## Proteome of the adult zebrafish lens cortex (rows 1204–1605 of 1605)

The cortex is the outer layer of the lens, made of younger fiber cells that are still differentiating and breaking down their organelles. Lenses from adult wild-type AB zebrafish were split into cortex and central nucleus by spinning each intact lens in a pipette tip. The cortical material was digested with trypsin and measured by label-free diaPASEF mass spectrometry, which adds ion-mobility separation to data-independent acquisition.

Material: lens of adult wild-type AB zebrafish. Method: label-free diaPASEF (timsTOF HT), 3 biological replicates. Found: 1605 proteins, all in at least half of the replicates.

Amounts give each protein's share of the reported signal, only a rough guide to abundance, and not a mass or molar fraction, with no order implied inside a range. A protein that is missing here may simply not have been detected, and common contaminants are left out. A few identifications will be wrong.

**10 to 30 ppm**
  Actin-binding LIM protein 3 isoform X1 (ablim3)
  BRISC complex subunit abraxas 2 (abraxas2)
  Alpha-actinin-1 (actn1)
  Proteasomal ubiquitin receptor ADRM1 (adrm1b)
  Protein argonaute-3 (ago3)
  Aminoacyl tRNA synthase complex-interacting multifunctional protein 1 (aimp1a)
  Aldose reductase (akr1b1.1)
  non-specific serine/threonine protein kinase (akt2)
  Ankyrin repeat domain-containing protein 13D isoform X1 (ankrd13d)
  AP complex subunit beta (ap1b1)
  AP-1 complex subunit gamma (ap1g1)
  Adipocyte plasma membrane-associated protein (apmap)
  Apolipoprotein A-I precursor (apoa1b)
  ADP-ribosylation factor 6 (arf6b)
  ADP-ribosylation factor-like protein 1 (arl1)
  Actin-related protein 2/3 complex subunit 5 (arpc5b)
  Armadillo repeat protein deleted in velo-cardio-facial syndrome isoform X1 (arvcfb)
  Acetylserotonin O-methyltransferase (asmt2)
  Tether containing UBX domain for GLUT4 (aspscr1)
  Ubiquitin-like-conjugating enzyme ATG3 (atg3)
  ATP synthase subunit (atp5l)
  ATP synthase subunit f, mitochondrial (atp5mf)
  V-type proton ATPase subunit F (atp6v1f)
  ubiquitinyl hydrolase 1 (atxn3)
  BAG family molecular chaperone regulator 1 (bag1)
  BCL2-associated athanogene 6 (bag6)
  Endoplasmic reticulum transmembrane protein (bcap31)
  CAD protein isoform X1 (cad)
  Cell adhesion molecule 2a isoform X1 (cadm2a)
  Cell adhesion molecule 3 isoform X1 (cadm3)
  Calpain-2 catalytic subunit (capn2b)
  Tetraspanin (cd81a)
  Cell division control protein 42 homolog (cdc42)
  Calmegin (clgn)
  Collagen type XVIII, alpha 1 isoform X1 (col18a1a)
  COP9 signalosome complex subunit 8 (cops8)
  Tyrosine-protein kinase (csk)
  Cullin 1a (cul1a)
  Cullin-9 (cul9)
  Cytoplasmic FMR1-interacting protein 1 homolog (cyfip1)
  Dynactin subunit 1 (dctn1b)
  Dynactin 3 (P22) (dctn3)
  Dynactin subunit 4 (dctn4)
  Dynactin subunit 5 (dctn5)
  Dimethylarginine dimethylaminohydrolase 2 (ddah2)
  Dolichyl-diphosphooligosaccharide--protein glycosyltransferase 48 kDa subunit (ddost)
  RNA helicase (ddx3xa)
  RNA helicase (ddx6)
  Dehydrogenase/reductase (SDR family) member 11b (dhrs11b.1)
  Disks large-associated protein 4 isoform X1 (dlgap4b)
  DnaJ (Hsp40) homolog, subfamily A, member 2, like (dnaja2b)
  DnaJ homolog subfamily B member 1 (dnajb1b)
  Dedicator of cytokinesis 1 (dock1)
  Dihydropyrimidinase-related protein 3 (dpysl3)
  Collapsin response mediator protein 5.1 (dpysl5a)
  Desmocollin 2-like protein (dsc2l)
  D-aminoacyl-tRNA deacylase 1 (dtd1)
  protein-tyrosine-phosphatase (dusp23a)
  Elongation factor 1-alpha (eef1a1a)
  Eukaryotic translation elongation factor 1 epsilon-1 (eef1e1)
  116 kDa U5 small nuclear ribonucleoprotein component (eftud2)
  EH domain-containing protein 1 (ehd1b)
  Translation initiation factor eIF2B subunit beta (eif2b2)
  L-fuconate dehydratase (enosf1)
  Epsin 1 (epn1a)
  Endoplasmic reticulum protein 44 (erp44)
  Ezrin (ezrb)
  Family with sequence similarity 114 member A2 (fam114a2)
  F-box and leucine-rich repeat protein 16 (fbxl16)
  KH domain containing RNA-binding protein FMR1 (fmr1)
  Alpha-ketoglutarate-dependent dioxygenase FTO (fto)
  Far upstream element-binding protein 1 isoform X4 (fubp1)
  Far upstream element-binding protein 3 (fubp3)
  2-amino-3-ketobutyrate coenzyme A ligase, mitochondrial (gcat)
  Geranylgeranyl diphosphate synthase 1 (ggps1)
  Guanine nucleotide-binding protein G(i) subunit alpha-2 (gnai2a)
  Aspartate aminotransferase (got2b)
  Eukaryotic peptide chain release factor GTP-binding subunit (gspt1)
  HBS1-like protein (hbs1l)
  Heterogeneous nuclear ribonucleoprotein A0 (hnrnpa0a)
  Heterogeneous nuclear ribonucleoprotein D-like (hnrnpdl)
  Heterogeneous nuclear ribonucleoprotein U-like protein 1 isoform X1 (hnrnpul1)
  3 beta-hydroxysteroid dehydrogenase type 7 isoform X1 (hsd3b7)
  Inactive hydroxysteroid dehydrogenase-like protein 1 (hsdl1)
  Heat shock 70 kDa protein 14 (hspa14)
  Stress-70 protein, mitochondrial (hspa9)
  60 kDa heat shock protein, mitochondrial (hspd1)
  Insulin-degrading enzyme (ide)
  isopentenyl-diphosphate Delta-isomerase (idi1)
  Inositol-1-monophosphatase (impa1)
  Importin-9 (ipo9)
  Influenza virus NS1A-binding protein homolog B (ivns1abpb)
  Kinesin light chain 4 (klc4)
  Lamin B1 (lmnb1)
  Myosin-9-like (LOC100331639)
  NACHT, LRR and PYD domains-containing protein 12-like (LOC101886021)
  Lysophosphatidylcholine acyltransferase 1 (lpcat1)
  Leucine-rich repeat-containing protein 1 (lrrc1)
  Core histone macro-H2A (macroh2a2)
  alpha-mannosidase (man2c1)
  Electromotor neuron-associated protein 1 (map1sa)
  Dual specificity mitogen-activated protein kinase kinase 2 (map2k2b)
  non-specific serine/threonine protein kinase (map4k4)
  Malate dehydrogenase (mdh1ab)
  Sulfurtransferase (mpst)
  N(Alpha)-acetyltransferase 15, NatA auxiliary subunit b (naa15b)
  N-alpha-acetyltransferase 25, NatB auxiliary subunit (naa25)
  N-alpha-acetyltransferase 40 (naa40)
  Nucleosome assembly protein 1-like 4 isoform X1 (nap1l4a)
  Neurocalcin-delta A (ncalda)
  NEK6-subfamily protein kinase (nek7)
  NAD-capped RNA hydrolase NUDT12 (nudt12)
  O-GlcNAcase-like (ogal)
  Oxysterol-binding protein (osbp2b)
  ornithine carbamoyltransferase (otc)
  Lissencephaly-1 homolog B (pafah1b1b)
  Poly(A)-binding protein-interacting protein 1 (paip1)
  4'-phosphopantetheine phosphatase (pank4)
  poly(ADP-ribose) glycohydrolase (parga)
  28 kDa heat- and acid-stable phosphoprotein (pdap1b)
  Protein disulfide-isomerase A6 (pdia6)
  PDZ and LIM domain 5 isoform 2 (pdlim5b)
  Prefoldin subunit 4 (pfdn4)
  Phosphoglycerate mutase (pgam2)
  Geranylgeranyl transferase type-1 subunit beta (pggt1b)
  Phosphoacetylglucosamine mutase (pgm3)
  Prohibitin (phb2a)
  Phospholipase A-2-activating protein (plaa)
  Phosphoinositide phospholipase C (plcl1)
  Paraoxonase (pon2)
  Serine/threonine-protein phosphatase 2A 55 kDa regulatory subunit B (ppp2r2ab)
  5'-AMP-activated protein kinase catalytic subunit alpha-2 (prkaa2)
  cAMP-dependent protein kinase type I-alpha regulatory subunit (prkar1ab)
  Interferon-inducible double-stranded RNA-dependent protein kinase activator A homolog (prkra)
  Protein arginine N-methyltransferase 5 (prmt5)
  Hypoxanthine phosphoribosyltransferase (prtfdc1b)
  Proteasome subunit alpha type (psma6a)
  Proteasome inhibitor PI31 subunit (psmf1)
  Proteasome assembly chaperone 2 (psmg2)
  Polypyrimidine tract-binding protein 3 (ptbp3)
  Pseudouridine-5'-phosphatase (pudp)
  Poly(U)-binding-splicing factor PUF60-B (puf60b)
  Paxillin (pxna)
  Alpha-1,4 glucan phosphorylase (pygb)
  glutamine--tRNA ligase (qars1)
  RAB11B, member RAS oncogene family, b (rab11ba)
  Ras-related protein Rab-21 (rab21)
  RAB41, member RAS oncogene family (rab41)
  Rab GTPase-activating protein 1 isoform X1 (rabgap1)
  Geranylgeranyl transferase type-2 subunit alpha (rabggta)
  Guanine nucleotide exchange factor MSS4 (rabif)
  Histone-binding protein RBBP4 (rbbp4/rbbp7)
  RNA-binding protein 8A (rbm8a)
  Cellular retinol-binding protein type II (rbp2a)
  Receptor expression-enhancing protein 5 (reep5)
  Chaperone Ric-8A (ric8a)
  Rapunzel 2 (rpz2)
  Reticulon (rtn1a)
  RuvB-like 1 (ruvbl1)
  RuvB-like 2 (ruvbl2)
  Protein transport protein Sec61 subunit alpha-like 1 (sec61al1)
  Selenoprotein W, 2a (selenow2a)
  Serpin H1 (serpinh1b)
  Uncharacterized protein si:ch211-132g1.3 isoform X3 (si:ch211-132g1.3)
  Phospholipase B1, membrane-associated (si:dkey-177p2.18)
  Natterin-like protein (si:dkeyp-32g11.8)
  Tetratricopeptide repeat domain 37 (skic3)
  Mitochondrial 2-oxoglutarate/malate carrier protein (slc25a11)
  Sarcolemma associated protein b isoform X1 (slmapb)
  Alpha-1-syntrophin (snta1)
  Sorbin and SH3 domain-containing protein 2 isoform X1 (sorbs2a)
  Spartin (sparta)
  Sequestosome-1 (sqstm1)
  Signal recognition particle subunit SRP54 (srp54)
  Translocon-associated protein subunit alpha (ssr1)
  Signal transducer and activator of transcription (stat5a)
  Erythrocyte band 7 integral membrane protein isoform X1 (stom)
  Serine-threonine kinase receptor-associated protein (strap)
  Dolichyl-diphosphooligosaccharide--protein glycosyltransferase subunit STT3A (stt3a)
  Transgelin-3 (tagln3a)
  TAR DNA-binding protein 43 (tardbpb)
  Transcription elongation factor (tcea2)
  Protein-glutamine gamma-glutamyltransferase 2 (tgm2b)
  Tmed9 protein (tmed9)
  Sk-tropomodulin (tmod4)
  Tumor protein D52 isoform X1 (tpd52)
  Si:dkey-6n6.2 (tpk2)
  Tropomyosin 1-1 (tpm1)
  Trafficking protein particle complex subunit 6b (trappc6b)
  Tumor susceptibility gene 101 (tsg101a)
  Tubulin alpha chain (tuba2)
  Ubiquitin carboxyl-terminal hydrolase (uchl5)
  UDP-glucose 6-dehydrogenase (ugdh)
  UTP--glucose-1-phosphate uridylyltransferase (ugp2b)
  Ubiquitin carboxyl-terminal hydrolase 4 (usp4)
  Ubiquitin carboxyl-terminal hydrolase 47 (usp47)
  Deubiquitinating protein VCIP135 (vcpip1)
  Voltage-dependent anion-selective channel protein 3 (vdac3)
  Zinc finger CCCH domain-containing protein 15 (zc3h15)
  adenine phosphoribosyltransferase (zgc:174895)
  Uncharacterized protein isoform X1 (zgc:63587)
  CAAX prenyl protease (zmpste24)
  Zinc finger protein 346 (znf346)
  Zinc-regulated GTPase metalloprotein activator 1 (zng1)

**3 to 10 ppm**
  ATP-binding cassette sub-family E member 1 (abce1)
  Lysophosphatidylserine lipase ABHD12 (abhd12)
  Cytosolic acyl coenzyme A thioester hydrolase isoform X1 (acot7)
  Arf-GAP with dual PH domain-containing protein 2 isoform X1 (adap2)
  Alcohol dehydrogenase 6 (adh5l)
  ADP-dependent glucokinase (adpgk)
  Manganese-dependent ADP-ribose/CDP-alcohol diphosphatase (adprm)
  Axin interactor, dorsalization-associated protein (aida)
  Apoptosis-inducing factor 3-like (aifm5)
  non-specific serine/threonine protein kinase (akt1)
  AKT1 substrate 1 (proline-rich) (akt1s1)
  CD166 antigen homolog A (alcama)
  10-formyltetrahydrofolate dehydrogenase (aldh1l2)
  Aldehyde dehydrogenase, mitochondrial (aldh2.2)
  methylmalonate-semialdehyde dehydrogenase (CoA acylating) (aldh6a1)
  Progressive ankylosis protein homolog B (ankhb)
  AP complex subunit sigma (ap1s2)
  AP-3 complex subunit delta-1 isoform X1 (ap3d1)
  AP-3 complex subunit mu-1 (ap3m1)
  Acylamino-acid-releasing enzyme (apeh)
  Methylthioribulose-1-phosphate dehydratase (apip)
  Rho GTPase-activating protein 17 isoform X1 (arhgap17a)
  ADP-ribosylation factor-like 8A (arl8a)
  Autophagy protein 5 (atg5)
  H(+)-transporting two-sector ATPase (atp6v1ab)
  V-type proton ATPase subunit C 1-A (atp6v1c1a)
  Phospholipid-transporting ATPase (atp8a2)
  BAI1-associated protein 2-like 1b isoform X1 (baiap2l1b)
  Carotenoid-cleaving dioxygenase, mitochondrial (bco2a)
  3'(2'),5'-bisphosphate nucleotidase 1 (bpnt1)
  F-actin-capping protein subunit alpha (capza1a)
  Collagen type IV alpha-3-binding protein isoform X1 (cert1b)
  Protein CLEC16A isoform X1 (clec16a)
  Canopy 2 (cnpy2)
  Copine II (cpne2)
  non-specific serine/threonine protein kinase (csnk1a1)
  Alpha-catulin (ctnnal1)
  Cullin-5 (cul5a)
  NADH-cytochrome b5 reductase (cyb5r3)
  RNA helicase (ddx17)
  Dehydrogenase/reductase (SDR family) member 13a, duplicate 3 (dhrs13a.3)
  Dehydrogenase/reductase (SDR family) member 13-like 1 (dhrs13l1)
  Disks large homolog 3 isoform X1 (dlg3)
  Dihydrolipoyllysine-residue succinyltransferase component of 2-oxoglutarate dehydrogenase complex, mitochondrial (dlst)
  DnaJ homolog subfamily B member 2 (dnajb2)
  Dynamin-1-like protein (dnm1l)
  Dynein light intermediate chain (dync1li2)
  Dysferlin isoform X1 (dysf)
  Ecm29 proteasome adaptor and scaffold (ecpas)
  EH-domain containing 1a isoform X1 (ehd1a)
  Elongator complex protein 1 (elp1)
  Protein NOXP20 isoform X1 (fam114a1)
  peptidylprolyl isomerase (fkbp9)
  Protein farnesyltransferase subunit beta (fntb)
  Uncharacterized protein LOC406683 (g3bp2b)
  Cyclin-G-associated kinase isoform X1 (gak)
  Neutral alpha-glucosidase AB (ganaba)
  GTPase-activating protein and VPS9 domain-containing protein 1 isoform X1 (gapvd1)
  ADP-ribosylation factor-binding protein GGA1 (gga1)
  Glutathione hydrolase (ggt1a)
  GAIP c-terminus interacting protein 1 (gipc1)
  Guanine nucleotide-binding protein G(s) subunit alpha (gnas)
  Gephyrin isoform X1 (gphna)
  G protein-coupled receptor kinase (grk3)
  Rhodopsin kinase grk7a (grk7a)
  glutathione transferase (gstt1b)
  Glycogen [starch] synthase (gys1)
  Trifunctional enzyme subunit beta, mitochondrial (hadhb)
  Histone deacetylase 6 (hdac6)
  High density lipoprotein-binding protein a (hdlbpa)
  E3 ubiquitin-protein ligase (hectd1)
  Basement membrane-specific heparan sulfate proteoglycan core protein isoform X1 (hspg2)
  Isocitrate dehydrogenase (idh3a)
  2-hydroxyacyl-CoA lyase 2 (ilvbl)
  MICOS complex subunit MIC60 (immt)
  Inosine-5'-monophosphate dehydrogenase 2 (impdh2)
  IST1 homolog (ist1)
  Kinesin light chain (klc1b)
  Importin subunit alpha (kpna4)
  Delta(14)-sterol reductase LBR (lbr)
  Protein-L-isoaspartate O-methyltransferase domain-containing protein 2-like (LOC100536777)
  Protein diaphanous homolog 1-like (LOC101886015)
  LIM domain containing preferred translocation partner in lipoma (lpp)
  Large subunit GTPase 1 homolog (lsg1)
  Leukotriene A(4) hydrolase (lta4h)
  Membrane-associated guanylate kinase, WW and PDZ domain-containing 2a (magi2a)
  Methylcrotonoyl-CoA carboxylase subunit alpha, mitochondrial (mccc1)
  methylcrotonoyl-CoA carboxylase (mccc2)
  RING-type E3 ubiquitin transferase (mid2)
  Myotubularin (mtm1)
  Mevalonate kinase (mvk)
  N-alpha-acetyltransferase 30 (naa30)
  NHL repeat-containing protein 2 (nhlrc2)
  NLR family CARD domain-containing protein 3-like isoform X1 (nlrc3l)
  tRNA (cytosine(34)-C(5))-methyltransferase (nsun2)
  Cytosolic purine 5'-nucleotidase (nt5c2b)
  diphosphoinositol-polyphosphate diphosphatase (nudt3b)
  Ornithine aminotransferase (oat)
  2-oxoglutarate dehydrogenase complex component E1 (ogdha)
  oleoyl-[acyl-carrier-protein] hydrolase (olah)
  Oxidative stress-induced growth inhibitor 2 (osgin2)
  Deubiquitinase OTUD6B (otud6b)
  Protein-L-isoaspartate O-methyltransferase (pcmtl)
  Pyruvate dehydrogenase E1 component subunit alpha (pdha1a)
  Prohibitin (phb)
  Phosphatidylinositol-4-phosphate 5-kinase type-1 gamma (pip5k1aa)
  Phosphoinositide phospholipase C (plcd1b)
  Phospholipase D family, member 7 (pld7)
  Pleckstrin homology domain-containing family A member 1 isoform X1 (plekha1b)
  phosphoethanolamine N-methyltransferase (pmt)
  Inositol hexakisphosphate and diphosphoinositol-pentakisphosphate kinase (ppip5k1a)
  Periplakin (ppl)
  Serine/threonine protein phosphatase 2A regulatory subunit (ppp2r5d)
  Serine/threonine-protein phosphatase (ppp3cca)
  Protein phosphatase 6, regulatory subunit 2a (ppp6r2a)
  Protein kinase C delta type (prkcdb)
  Prmt3 protein (prmt3)
  Pre-mRNA-processing factor 39 (prpf39)
  Mucin-4 (prr36a)
  26S proteasome non-ATPase regulatory subunit 10 (psmd10)
  Tyrosine-protein phosphatase non-receptor type (ptpn11a)
  Receptor-type tyrosine-protein phosphatase alpha (ptpra)
  Queuosine 5'-phosphate N-glycosylase/hydrolase (qng1)
  RAB39B, member RAS oncogene family (rab39ba)
  Ras-related protein Rab-3B isoform X1 (rab3db)
  Rab3 GTPase-activating protein catalytic subunit (rab3gap1)
  Rab3 GTPase-activating protein non-catalytic subunit isoform X1 (rab3gap2)
  Rab GTPase-binding effector protein 1 isoform X1 (rabep1)
  Rab GTPase-binding effector protein 2 (rabep2)
  small monomeric GTPase (ralba)
  Rap guanine nucleotide exchange factor 1 isoform X1 (rapgef1a)
  GTP-binding protein Rheb (rheb)
  Chaperone Ric-8B (ric8b)
  Ras-related GTP-binding protein (rragca)
  RNA 3'-terminal phosphate cyclase (rtca)
  Phosphatidylinositol-3-phosphatase SAC1-A (sacm1la)
  Uncharacterized protein LOC767682 (sb:cb283)
  Secretory carrier-associated membrane protein (scamp3)
  Novel vesicle-transport related protein (scfd1)
  Epidermal retinol dehydrogenase 2 (sdr16c5b)
  Vesicle-trafficking protein SEC22b-B (sec22bb)
  Septin (septin10)
  Serine hydrolase-like protein (serhl)
  Protein Z-dependent protease inhibitor precursor (serpina10a)
  SH3 domain-binding glutamic acid-rich-like protein 2 (sh3bgrl2)
  Endophilin-A1 (sh3gl2a)
  Endophilin-B1 (sh3glb1a)
  Si:dkey-69o16.5 (si:dkey-69o16.5)
  Si:dkeyp-69e1.8 (si:dkeyp-69e1.8)
  Helicase SKI2W isoform X1 (skic2)
  Solute carrier family 12 member 2 (slc12a2)
  Monocarboxylate transporter 1 (slc16a1b)
  Calcium-binding mitochondrial carrier protein Aralar1 (slc25a12)
  ADP/ATP translocase (slc25a6)
  Mothers against decapentaplegic homolog 2 (smad2)
  Synaptosomal-associated protein (snap23.1)
  Small nuclear ribonucleoprotein Sm D2 (snrpd2)
  NHP2-like protein 1 (snu13a)
  Sorting nexin (snx18a)
  Spermatogenesis-associated 20 (spata20)
  Serine and arginine-rich-splicing factor 5a (srsf5a)
  Translocon-associated protein subunit delta (ssr4)
  Signal transducer and activator of transcription (stat1a)
  Double-stranded RNA-binding protein Staufen homolog 2 (stau2)
  non-specific serine/threonine protein kinase (stk24b)
  Synergin gamma isoform X1 (synrg)
  TGF-beta-activated kinase 1 and MAP3K7-binding protein 1 (tab1)
  Tubulin-specific chaperone E (tbce)
  T-complex 11 (Mouse)-like 1 (tcp11l1)
  Si:dkey-158b13.1 (tinagl1)
  Talin-2 (tln2b)
  Transmembrane protein 256 (tmem256)
  Mitochondrial import receptor subunit TOM34 (tomm34)
  Thiamine pyrophosphokinase (tpk1)
  Tripeptidyl-peptidase 2 (tpp2)
  Trafficking protein particle complex subunit 13 (trappc13)
  UDP-N-acetylhexosamine pyrophosphorylase-like protein 1 (uap1l1)
  Ubiquitin-like protein 4A (ubl4a)
  E3 ubiquitin-protein ligase ubr3 (ubr3)
  Regulator of nonsense transcripts 1 (upf1)
  Cytochrome b-c1 complex subunit 1, mitochondrial (uqcrc1)
  ubiquitinyl hydrolase 1 (usp25)
  Vacuolar protein-sorting-associated protein 36 (vps36)
  WD repeat-containing protein 26 (wdr26)
  non-specific serine/threonine protein kinase (wnk3)
  Tyrosine-protein kinase yes (yes1)
  Voltage-dependent anion-selective channel protein 3 (zgc:56235)

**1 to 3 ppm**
  Alanyl-tRNA editing protein Aarsd1 (aarsd1)
  Long-chain-fatty-acid--CoA ligase ACSBG2 (acsbg2)
  Flotillin (flot1b)
  Glycolipid transfer protein (gltp)
  Kelch-like ECH-associated protein 1A (keap1a)
  Far upstream element-binding protein 2 (khsrp)
  Nicastrin (ncstn)
  Membrane protein, palmitoylated 6a (MAGUK p55 subfamily member 6) (pals2a)
  non-specific serine/threonine protein kinase (taok1a)
  TBC1 domain family member 17 isoform X1 (tbc1d17)
  very-long-chain enoyl-CoA reductase (tecrb)